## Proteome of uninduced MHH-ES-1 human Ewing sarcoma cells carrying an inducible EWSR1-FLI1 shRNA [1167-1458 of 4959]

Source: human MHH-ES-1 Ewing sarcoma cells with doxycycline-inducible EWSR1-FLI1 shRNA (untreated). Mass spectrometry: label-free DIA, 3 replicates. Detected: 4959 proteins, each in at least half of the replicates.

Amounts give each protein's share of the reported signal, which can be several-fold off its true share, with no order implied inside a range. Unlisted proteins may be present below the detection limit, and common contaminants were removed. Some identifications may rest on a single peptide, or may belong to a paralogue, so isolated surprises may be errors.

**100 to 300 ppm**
- ABCB6 ATP-binding cassette sub-family B member 6 [Q9NP58]
- ACBD3 Golgi resident protein GCP60 [Q9H3P7]
- ACO1 Cytoplasmic aconitate hydratase [P21399]
- ACSL3 Fatty acid CoA ligase Acsl3 [O95573]
- ALDH16A1 Aldehyde dehydrogenase family 16 member A1 [Q8IZ83]
- ALDH2 Aldehyde dehydrogenase, mitochondrial [P05091]
- ANAPC7 Anaphase-promoting complex subunit 7 [Q9UJX3]
- AP1G1 AP-1 complex subunit gamma-1 [O43747]
- APAF1 Apoptotic protease-activating factor 1 [O14727]
- APOOL MICOS complex subunit MIC27 [Q6UXV4]
- AQR RNA helicase aquarius [O60306]
- ARAP1 Arf-GAP with Rho-GAP domain, ANK repeat and PH domain-containing protein 1 [Q96P48]
- ARID1A AT-rich interactive domain-containing protein 1A [O14497]
- ARPC1A Actin-related protein 2/3 complex subunit 1A [Q92747]
- ASCC3 Activating signal cointegrator 1 complex subunit 3 [Q8N3C0]
- ATP1B3 Sodium/potassium-transporting ATPase subunit beta-3 [P54709]
- ATP5MF ATP synthase F(0) complex subunit f, mitochondrial [P56134]
- BAG2 BAG family molecular chaperone regulator 2 [O95816]
- BCCIP BRCA2 and CDKN1A-interacting protein [Q9P287]
- CAPNS1 Calpain small subunit 1 [P04632]
- CBX5 Chromobox protein homolog 5 [P45973]
- CDC73 Parafibromin [Q6P1J9]
- CHERP Calcium homeostasis endoplasmic reticulum protein [Q8IWX8]
- CHMP5 Charged multivesicular body protein 5 [Q9NZZ3]
- CLNS1A Methylosome subunit pICln [P54105]
- CLPX ATP-dependent clpX-like chaperone, mitochondrial [O76031]
- CMBL Carboxymethylenebutenolidase homolog [Q96DG6]
- CMPK1 UMP-CMP kinase [P30085]
- COPS2 COP9 signalosome complex subunit 2 [P61201]
- COPS8 COP9 signalosome complex subunit 8 [Q99627]
- COPZ1 Coatomer subunit zeta-1 [P61923]
- CPNE1 Copine-1 [Q99829]
- CRABP1 Cellular retinoic acid-binding protein 1 [P29762]
- CRIP2 Cysteine-rich protein 2 [P52943]
- CRYZ Quinone oxidoreductase [Q08257]
- CSTF3 Cleavage stimulation factor subunit 3 [Q12996]
- CTSB Cathepsin B [P07858]
- CUL5 Cullin-5 [Q93034]
- CYFIP1 Cytoplasmic FMR1-interacting protein 1 [Q7L576]
- CYP20A1 Cytochrome P450 20A1 [Q6UW02]
- DARS2 Aspartate--tRNA ligase, mitochondrial [Q6PI48]
- DDX54 ATP-dependent RNA helicase DDX54 [Q8TDD1]
- DHX30 ATP-dependent RNA helicase DHX30 [Q7L2E3]
- DNAJC7 DnaJ homolog subfamily C member 7 [Q99615]
- DOCK8 Dedicator of cytokinesis protein 8 [Q8NF50]
- EBNA1BP2 Probable rRNA-processing protein EBP2 [Q99848]
- EDC4 Enhancer of mRNA-decapping protein 4 [Q6P2E9]
- EFHD1 EF-hand domain-containing protein D1 [Q9BUP0]
- EHD1 EH domain-containing protein 1 [Q9H4M9]
- EIF2AK2 Interferon-induced, double-stranded RNA-activated protein kinase [P19525]
- ELAC2 Zinc phosphodiesterase ELAC protein 2 [Q9BQ52]
- ENAH Protein enabled homolog [Q8N8S7]
- ENTPD3 Ectonucleoside triphosphate diphosphohydrolase 3 [O75355]
- ESYT2 Extended synaptotagmin-2 [A0FGR8]
- FADS2 Acyl-CoA 6-desaturase [O95864]
- FAF2 FAS-associated factor 2 [Q96CS3]
- FECH Ferrochelatase, mitochondrial [P22830]
- GIGYF2 GRB10-interacting GYF protein 2 [Q6Y7W6]
- GNS N-acetylglucosamine-6-sulfatase [P15586]
- GOLIM4 Golgi integral membrane protein 4 [O00461]
- H1-4 Histone H1.4 [P10412]
- HACD3 Very-long-chain (3R)-3-hydroxyacyl-CoA dehydratase 3 [Q9P035]
- HERC4 Probable E3 ubiquitin-protein ligase HERC4 [Q5GLZ8]
- HK1 Hexokinase-1 [P19367]
- HK2 Hexokinase-2 [P52789]
- HM13 Signal peptide peptidase [Q8TCT9]
- HOOK3 Protein Hook homolog 3 [Q86VS8]
- HSD17B12 Very-long-chain 3-oxoacyl-CoA reductase [Q53GQ0]
- HSP90AA4P Putative heat shock protein HSP 90-alpha A4 [Q58FG1]
- HSPA2 Heat shock-related 70 kDa protein 2 [P54652]
- ISG15 Ubiquitin-like protein ISG15 [P05161]
- ITPA Inosine triphosphate pyrophosphatase [Q9BY32]
- KANK2 KN motif and ankyrin repeat domain-containing protein 2 [Q63ZY3]
- KIF23 Kinesin-like protein KIF23 [Q02241]
- KLC1 Kinesin light chain 1 [Q07866]
- KPNA6 Importin subunit alpha-7 [O60684]
- LETM1 Mitochondrial proton/calcium exchanger protein [O95202]
- LRRFIP1 Leucine-rich repeat flightless-interacting protein 1 [Q32MZ4]
- LUC7L Putative RNA-binding protein Luc7-like 1 [Q9NQ29]
- MCMBP Mini-chromosome maintenance complex-binding protein [Q9BTE3]
- ME2 NAD-dependent malic enzyme, mitochondrial [P23368]
- MICOS13 MICOS complex subunit MIC13 [Q5XKP0]
- MLEC Malectin [Q14165]
- MPHOSPH10 U3 small nucleolar ribonucleoprotein protein MPP10 [O00566]
- MRE11 Double-strand break repair protein MRE11 [P49959]
- MTAP S-methyl-5'-thioadenosine phosphorylase [Q13126]
- MTHFD2 Bifunctional methylenetetrahydrofolate dehydrogenase/cyclohydrolase, mitochondrial [P13995]
- NAMPT Nicotinamide phosphoribosyltransferase [P43490]
- NCAPG Condensin complex subunit 3 [Q9BPX3]
- NDUFA9 NADH dehydrogenase [ubiquinone] 1 alpha subcomplex subunit 9, mitochondrial [Q16795]
- NHP2 H/ACA ribonucleoprotein complex subunit 2 [Q9NX24]
- NIFK MKI67 FHA domain-interacting nucleolar phosphoprotein [Q9BYG3]
- NSDHL Sterol-4-alpha-carboxylate 3-dehydrogenase, decarboxylating [Q15738]
- NUP153 Nuclear pore complex protein Nup153 [P49790]
- OAT Ornithine aminotransferase, mitochondrial [P04181]
- OGDH 2-oxoglutarate dehydrogenase complex component E1 [Q02218]
- OXSR1 Serine/threonine-protein kinase OSR1 [O95747]
- P4HA1 Prolyl 4-hydroxylase subunit alpha-1 [P13674]
- PACSIN2 Protein kinase C and casein kinase substrate in neurons protein 2 [Q9UNF0]
- PDAP1 28 kDa heat- and acid-stable phosphoprotein [Q13442]
- PDS5A Sister chromatid cohesion protein PDS5 homolog A [Q29RF7]
- PEPD Xaa-Pro dipeptidase [P12955]
- PITPNB Phosphatidylinositol transfer protein beta isoform [P48739]
- PKP1 Plakophilin-1 [Q13835]
- PLRG1 Pleiotropic regulator 1 [O43660]
- PLXND1 Plexin-D1 [Q9Y4D7]
- PMPCA Mitochondrial-processing peptidase subunit alpha [Q10713]
- PNPT1 Polyribonucleotide nucleotidyltransferase 1, mitochondrial [Q8TCS8]
- PPA2 Inorganic pyrophosphatase 2, mitochondrial [Q9H2U2]
- PPCS Phosphopantothenate--cysteine ligase [Q9HAB8]
- PPIL1 Peptidyl-prolyl cis-trans isomerase-like 1 [Q9Y3C6]
- PPM1B Protein phosphatase 1B [O75688]
- PPP1CA Serine/threonine-protein phosphatase PP1-alpha catalytic subunit [P62136]
- PPP1CB Serine/threonine-protein phosphatase PP1-beta catalytic subunit [P62140]
- PPP1CC Serine/threonine-protein phosphatase PP1-gamma catalytic subunit [P36873]
- PPP1R7 Protein phosphatase 1 regulatory subunit 7 [Q15435]
- PPP1R8 Nuclear inhibitor of protein phosphatase 1 [Q12972]
- PSMD14 26S proteasome non-ATPase regulatory subunit 14 [O00487]
- PSMD7 26S proteasome non-ATPase regulatory subunit 7 [P51665]
- PSPC1 Paraspeckle component 1 [Q8WXF1]
- PTBP2 Polypyrimidine tract-binding protein 2 [Q9UKA9]
- PWP1 Periodic tryptophan protein 1 homolog [Q13610]
- RAB6A Ras-related protein Rab-6A [P20340]
- RABL6 Rab-like protein 6 [Q3YEC7]
- RAC1 Ras-related C3 botulinum toxin substrate 1 [P63000]
- RCOR1 REST corepressor 1 [Q9UKL0]
- RFC2 Replication factor C subunit 2 [P35250]
- RIC8A Chaperone Ric-8A [Q9NPQ8]
- RPS27A Ubiquitin-ribosomal protein eS31 fusion protein [P62979]
- SAMM50 Sorting and assembly machinery component 50 homolog [Q9Y512]
- SART1 U4/U6.U5 tri-snRNP-associated protein 1 [O43290]
- SDCBP Syntenin-1 [O00560]
- SEC23B Protein transport protein Sec23B [Q15437]
- SEC61B Protein transport protein Sec61 subunit beta [P60468]
- SEPTIN11 Septin-11 [Q9NVA2]
- SH3BP4 SH3 domain-binding protein 4 [Q9P0V3]
- SHC1 SHC-transforming protein 1 [P29353]
- SLK STE20-like serine/threonine-protein kinase [Q9H2G2]
- SNX9 Sorting nexin-9 [Q9Y5X1]
- SPAG9 C-Jun-amino-terminal kinase-interacting protein 4 [O60271]
- SRPRA Signal recognition particle receptor subunit alpha [P08240]
- SRPRB Signal recognition particle receptor subunit beta [Q9Y5M8]
- SRRM1 Serine/arginine repetitive matrix protein 1 [Q8IYB3]
- STAT6 Signal transducer and activator of transcription 6 [P42226]
- SYPL1 Synaptophysin-like protein 1 [Q16563]
- TBCA Tubulin-specific chaperone A [O75347]
- TBCB Tubulin-folding cofactor B [Q99426]
- TBCD Tubulin-specific chaperone D [Q9BTW9]
- TECR Very-long-chain enoyl-CoA reductase [Q9NZ01]
- TGFB2 Transforming growth factor beta-2 proprotein [P61812]
- THUMPD1 THUMP domain-containing protein 1 [Q9NXG2]
- TIPRL TIP41-like protein [O75663]
- TJP1 Tight junction protein 1 [Q07157]
- TMEM63A Mechanosensitive cation channel TMEM63A [O94886]
- TMX3 Protein disulfide-isomerase TMX3 [Q96JJ7]
- TNKS1BP1 182 kDa tankyrase-1-binding protein [Q9C0C2]
- TPD52L2 Tumor protein D54 [O43399]
- TSNAX Translin-associated protein X [Q99598]
- UBA6 Ubiquitin-like modifier-activating enzyme 6 [A0AVT1]
- UNC45A Protein unc-45 homolog A [Q9H3U1]
- UROD Uroporphyrinogen decarboxylase [P06132]
- USP39 Ubiquitin carboxyl-terminal hydrolase 39 [Q53GS9]
- UTP11 Probable U3 small nucleolar RNA-associated protein 11 [Q9Y3A2]
- VASP Vasodilator-stimulated phosphoprotein [P50552]
- VBP1 Prefoldin subunit 3 [P61758]
- VPS26A Vacuolar protein sorting-associated protein 26A [O75436]
- VPS29 Vacuolar protein sorting-associated protein 29 [Q9UBQ0]
- VRK1 Serine/threonine-protein kinase VRK1 [Q99986]
- WDR77 Methylosome protein WDR77 [Q9BQA1]
- XPNPEP1 Xaa-Pro aminopeptidase 1 [Q9NQW7]
- ZFR Zinc finger RNA-binding protein [Q96KR1]
- ZNF638 Zinc finger protein 638 [Q14966]

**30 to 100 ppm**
- ABCD3 ATP-binding cassette sub-family D member 3 [P28288]
- AFG3L2 Mitochondrial inner membrane m-AAA protease component AFG3L2 [Q9Y4W6]
- AK3 GTP:AMP phosphotransferase AK3, mitochondrial [Q9UIJ7]
- AMPD2 AMP deaminase 2 [Q01433]
- ANKRA2 Ankyrin repeat family A protein 2 [Q9H9E1]
- AP3D1 AP-3 complex subunit delta-1 [O14617]
- ARL3 ADP-ribosylation factor-like protein 3 [P36405]
- ASH2L Set1/Ash2 histone methyltransferase complex subunit ASH2 [Q9UBL3]
- ASPH Aspartyl/asparaginyl beta-hydroxylase [Q12797]
- ATP2B4 Plasma membrane calcium-transporting ATPase 4 [P23634]
- ATXN2 Ataxin-2 [Q99700]
- BLMH Bleomycin hydrolase [Q13867]
- BRIX1 Ribosome biogenesis protein BRX1 homolog [Q8TDN6]
- C3 Complement C3 [P01024]
- CAVIN1 Caveolae-associated protein 1 [Q6NZI2]
- CBX1 Chromobox protein homolog 1 [P83916]
- CIAPIN1 Anamorsin [Q6FI81]
- CPSF7 Cleavage and polyadenylation specificity factor subunit 7 [Q8N684]
- CTNNB1 Catenin beta-1 [P35222]
- DAP3 Small ribosomal subunit protein mS29 [P51398]
- DENR Density-regulated protein [O43583]
- DHX37 Probable ATP-dependent RNA helicase DHX37 [Q8IY37]
- DIABLO Diablo IAP-binding mitochondrial protein [Q9NR28]
- DNAJC8 DnaJ homolog subfamily C member 8 [O75937]
- DOCK10 Dedicator of cytokinesis protein 10 [Q96BY6]
- DYNC1LI1 Cytoplasmic dynein 1 light intermediate chain 1 [Q9Y6G9]
- EDF1 Endothelial differentiation-related factor 1 [O60869]
- EHMT2 Histone-lysine N-methyltransferase EHMT2 [Q96KQ7]
- EIF2B1 Translation initiation factor eIF2B subunit alpha [Q14232]
- EIF2B5 Translation initiation factor eIF2B subunit epsilon [Q13144]
- EIF4E Eukaryotic translation initiation factor 4E [P06730]
- ENSA Alpha-endosulfine [O43768]
- FIG4 Polyphosphoinositide phosphatase [Q92562]
- GAPVD1 GTPase-activating protein and VPS9 domain-containing protein 1 [Q14C86]
- GBP2 Guanylate-binding protein 2 [P32456]
- GGH Gamma-glutamyl hydrolase [Q92820]
- GID4 Glucose-induced degradation protein 4 homolog [Q8IVV7]
- GOLGB1 Golgin subfamily B member 1 [Q14789]
- GRHPR Glyoxylate reductase/hydroxypyruvate reductase [Q9UBQ7]
- GRWD1 Glutamate-rich WD repeat-containing protein 1 [Q9BQ67]
- HMGN5 High mobility group nucleosome-binding domain-containing protein 5 [P82970]
- ISYNA1 Inositol-3-phosphate synthase 1 [Q9NPH2]
- KDSR 3-ketodihydrosphingosine reductase [Q06136]
- KPNA1 Importin subunit alpha-5 [P52294]
- LANCL1 Glutathione S-transferase LANCL1 [O43813]
- LGALS1 Galectin-1 [P09382]
- LNPK Endoplasmic reticulum junction formation protein lunapark [Q9C0E8]
- LRP1 Prolow-density lipoprotein receptor-related protein 1 [Q07954]
- LSM14A Protein LSM14 homolog A [Q8ND56]
- LYPLA2 Acyl-protein thioesterase 2 [O95372]
- MFGE8 Lactadherin [Q08431]
- MTCH2 Mitochondrial carrier homolog 2 [Q9Y6C9]
- MYH14 Myosin-14 [Q7Z406]
- MYOM2 Myomesin-2 [P54296]
- NAE1 NEDD8-activating enzyme E1 regulatory subunit [Q13564]
- NAPA Alpha-soluble NSF attachment protein [P54920]
- NCLN BOS complex subunit NCLN [Q969V3]
- NDUFA10 NADH dehydrogenase [ubiquinone] 1 alpha subcomplex subunit 10, mitochondrial [O95299]
- NELFB Negative elongation factor B [Q8WX92]
- NHLRC2 NHL repeat-containing protein 2 [Q8NBF2]
- NIPSNAP1 Protein NipSnap homolog 1 [Q9BPW8]
- NIT2 Omega-amidase NIT2 [Q9NQR4]
- NUP214 Nuclear pore complex protein Nup214 [P35658]
- NXF1 Nuclear RNA export factor 1 [Q9UBU9]
- OBSL1 Obscurin-like protein 1 [O75147]
- OR1M1 Olfactory receptor 1M1 [Q8NGA1]
- PCDHGC4 Protocadherin gamma-C4 [Q9Y5F7]
- PCK2 Phosphoenolpyruvate carboxykinase [GTP], mitochondrial [Q16822]
- PCMT1 Protein-L-isoaspartate(D-aspartate) O-methyltransferase [P22061]
- PFN2 Profilin-2 [P35080]
- PICALM Phosphatidylinositol-binding clathrin assembly protein [Q13492]
- PITPNA Phosphatidylinositol transfer protein alpha isoform [Q00169]
- PKP4 Plakophilin-4 [Q99569]
- PLIN3 Perilipin-3 [O60664]
- PMPCB Mitochondrial-processing peptidase subunit beta [O75439]
- PPT1 Palmitoyl-protein thioesterase 1 [P50897]
- PRPF4 U4/U6 small nuclear ribonucleoprotein Prp4 [O43172]
- PRX Periaxin [Q9BXM0]
- PSAP Prosaposin [P07602]
- PSMB7 Proteasome subunit beta type-7 [Q99436]
- PTPN1 Tyrosine-protein phosphatase non-receptor type 1 [P18031]
- RAB18 Ras-related protein Rab-18 [Q9NP72]
- RAB1A Ras-related protein Rab-1A [P62820]
- RAB5C Ras-related protein Rab-5C [P51148]
- RAD23B UV excision repair protein RAD23 homolog B [P54727]
- RPF2 Ribosome production factor 2 homolog [Q9H7B2]
- RRP1 Ribosomal RNA processing protein 1 homolog A [P56182]
- RRS1 Ribosome biogenesis regulatory protein homolog [Q15050]
- SEC13 Protein SEC13 homolog [P55735]
- SEC23A Protein transport protein Sec23A [Q15436]
- SEC23IP SEC23-interacting protein [Q9Y6Y8]
- SEPTIN6 Septin-6 [Q14141]
- SETD2 Histone-lysine N-methyltransferase SETD2 [Q9BYW2]
- SETX Probable helicase senataxin [Q7Z333]
- SF3A2 Splicing factor 3A subunit 2 [Q15428]
- SHROOM3 Protein Shroom3 [Q8TF72]
- SIN3A Paired amphipathic helix protein Sin3a [Q96ST3]
- SLC16A1 Monocarboxylate transporter 1 [P53985]
- SLC25A24 Mitochondrial adenyl nucleotide antiporter SLC25A24 [Q6NUK1]
- SMARCA1 SWI/SNF-related matrix-associated actin-dependent regulator of chromatin subfamily A member 1 [P28370]
- SMG7 Nonsense-mediated mRNA decay factor SMG7 [Q92540]
- SNU13 NHP2-like protein 1 [P55769]
- SNW1 SNW domain-containing protein 1 [Q13573]
- SRSF11 Serine/arginine-rich splicing factor 11 [Q05519]
- SRSF5 Serine/arginine-rich splicing factor 5 [Q13243]
- SRSF9 Serine/arginine-rich splicing factor 9 [Q13242]
- SUGT1 Protein SGT1 homolog [Q9Y2Z0]
- TFAM Transcription factor A, mitochondrial [Q00059]
- THOC1 THO complex subunit 1 [Q96FV9]
- TMED9 Transmembrane emp24 domain-containing protein 9 [Q9BVK6]
- TMX1 Thioredoxin-related transmembrane protein 1 [Q9H3N1]
- TOMM70 Mitochondrial import receptor subunit TOM70 [O94826]
- TOR1AIP1 Torsin-1A-interacting protein 1 [Q5JTV8]
- TPP2 Tripeptidyl-peptidase 2 [P29144]
- TUT7 Terminal uridylyltransferase 7 [Q5VYS8]
- TYMS Thymidylate synthase [P04818]
- UBFD1 Ubiquitin domain-containing protein UBFD1 [O14562]
- WDR3 WD repeat-containing protein 3 [Q9UNX4]
- WDR43 WD repeat-containing protein 43 [Q15061]
- ZPR1 Zinc finger protein ZPR1 [O75312]